Title: Tpm2 Tropomyosin beta chain in Rattus norvegicus

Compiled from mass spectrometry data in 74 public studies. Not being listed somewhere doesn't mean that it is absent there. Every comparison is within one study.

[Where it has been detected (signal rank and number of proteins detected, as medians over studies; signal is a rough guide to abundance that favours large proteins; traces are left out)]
tibialis anterior muscle  #2 of 640 (1 study)
skeletal muscle  #9 of 2600 (2 studies, 7 to 11)
bone marrow mesenchymal stromal cells  #18 of 7300 (1 study)
plantaris muscle  #16 of 1100 (1 study)
muscle  #19 of 1400 (1 study)
prostate  #36 of 3900 (1 study)
cardiac fibroblasts  #90 of 2800 (1 study)
cochlea  #89 of 2000 (1 study)
periodontal ligament  #58 of 600 (1 study)
gastrocnemius muscle  #77 of 400 (1 study)
spleen  #200 of 2600 (1 study)
bronchoalveolar lavage fluid  #90 of 470 (1 study)
lung  #320 of 5100 (3 studies, 280 to 1800)
heart  #350 of 4100 (10 studies, middle half 250 to 650)
primitive heart tube  #530 of 7100 (1 study)
atrial cardiomyocytes  #460 of 4400 (1 study)
heart primordium  #620 of 7200 (1 study)
testis  #430 of 3000 (4 studies, 200 to 860)
astrocytes  #380 of 2200 (2 studies, 240 to 520)
cardiomyocytes  #540 of 3500 (4 studies, 58 to 910)
kidney  #730 of 6200 (4 studies, 34 to 1500)
submandibular gland  #740 of 4700 (1 study)
INS-1E cells  #1200 of 10000 (1 study)
frontal cortex  #870 of 4800 (1 study)
left atrium  #1100 of 5600 (1 study)
cerebellum molecular layer  #1200 of 5100 (1 study)
right atrium  #1300 of 5700 (1 study)
left ventricle  #1200 of 5400 (1 study)
glomerulus  #1400 of 6200 (1 study)
liver  #1000 of 3400 (7 studies, 220 to 2100)
PC12 cells  #790 of 1900 (1 study)
right ventricle  #1100 of 3200 (2 studies, 500 to 1600)
heart left ventricle  #1100 of 3400 (3 studies, 660 to 2200)
Sertoli cells  #1300 of 4400 (1 study)
cultured neuronal cells  #1500 of 6300 (1 study)
R28 cells  #1400 of 4200 (1 study)
nucleus accumbens  #1700 of 5900 (2 studies, 1600 to 1700)
cardiomyocyte-neuron co-culture  #1100 of 2500 (1 study)
C6 cells  #930 of 1300 (1 study)
hippocampus  #2200 of 6800 (4 studies, 1900 to 4200)
cerebral cortex  #1700 of 3900 (1 study)
lateral septum  #1700 of 3800 (1 study)
cerebellar white matter  #1900 of 4900 (1 study)
medial amygdala  #2000 of 4500 (1 study)
neurointermediate lobe of pituitary  #2700 of 7400 (2 studies, 2000 to 3300)
ovary  #1500 of 2400 (1 study)
INS-1 832/13 cells  #1800 of 3200 (1 study)
kidney tubules  #2500 of 5900 (1 study)
medial prefrontal cortex  #2300 of 4500 (1 study)
brain  #2100 of 3500 (3 studies, 740 to 2300)
INS-1 cells  #2600 of 5000 (1 study)
spinal cord  #3500 of 6700 (2 studies, 2900 to 4000)

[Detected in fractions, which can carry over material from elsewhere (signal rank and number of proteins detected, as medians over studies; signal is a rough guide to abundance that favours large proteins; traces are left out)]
precision-cut lung slices, culture medium  #17 of 220 (1 study)
spleen, extracellular matrix extract  #56 of 480 (1 study)
L6 myoblasts, membranes  #680 of 6200 (1 study)
INS-1E cells, nucleus  #1100 of 9300 (1 study)

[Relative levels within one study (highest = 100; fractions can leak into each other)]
skeletal muscle 100, spleen 2, heart 2, lung 2, down to brain 1
skeletal muscle 100, lung 1, testis 1, kidney 1
lung 100, skeletal muscle 57, testis 49, kidney 27
testis 100, kidney 69, brain 43, liver 27

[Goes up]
palmitate 0.4 mM (24 h) vs untreated [rat INS-1E insulinoma cells]: 3.3× (n=2)
1 day of differentiation vs undifferentiated myoblasts [membrane-enriched fraction of rat L6 myoblast cell line differentiated into myotubes]: 1.4× (n=3)
3 days of differentiation vs undifferentiated myoblasts [membrane-enriched fraction of rat L6 myoblast cell line differentiated into myotubes]: 1.6× (n=3)
ZSF1 obese HFpEF vs WKY control [liver of rats]: 2.1× (n=5)
Tbx18 transduction vs GFP transduction [neonatal rat ventricular myocytes in culture]: 3.2× (n=5)
ATG5 knockout vs wild type [rat PC12 cells (total cell lysate)]: 1.5× (n=3)

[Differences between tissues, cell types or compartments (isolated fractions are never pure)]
brain vs liver [Rattus norvegicus]: 1.5× higher (n=3)
C6 glioma cells vs astrocytes [Rattus norvegicus]: quantified only in Astrocytes alone (n=11)
cardiac fibroblasts vs cardiomyocytes [Rattus norvegicus]: 3× higher (n=3)
defect callus with scaffold vs contralateral bone, diabetic rats, 21 days [femoral bone tissue of rats]: 3.2× higher (n=4)
kidney vs lung [Rattus norvegicus]: 2.5× lower (n=8, technical repeats)
kidney vs liver [Rattus norvegicus]: 2.4× higher (n=3)
lung vs kidney [Rattus norvegicus]: 3.5× higher (n=4)
skeletal muscle vs liver, both fresh frozen [Rattus norvegicus]: 4100× higher (n=4)
skeletal muscle vs heart [Rattus norvegicus]: 56× higher (n=8, technical repeats)
leg muscle vs kidney [Rattus norvegicus]: 2.3× higher (n=4)
testis vs liver, both fresh frozen [Rattus norvegicus]: 37× higher (n=4)
testis vs kidney [Rattus norvegicus]: 1.7× higher (n=4)
testis vs liver [Rattus norvegicus]: 3.7× higher (n=3)

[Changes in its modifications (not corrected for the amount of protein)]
S283 phosphorylation (P58775): hyperosmotic stress vs untreated [differentiated rat L6 myotubes]: 3.1× higher (n=3)